## 5,5-Dimethylhydantoin

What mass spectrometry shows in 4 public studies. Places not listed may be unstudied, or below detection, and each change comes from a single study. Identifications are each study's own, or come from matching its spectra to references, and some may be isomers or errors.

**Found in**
• blood plasma (Homo sapiens)  2 studies
• clear cell renal cell carcinoma (Homo sapiens)  1 study
• kidney (Homo sapiens)  1 study
• blood serum (Mus musculus)  1 study

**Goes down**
• metronidazole vs untreated, in serum of C57BL/6J mice bearing orthotopic PDAC tumors: 1.5x (n=5)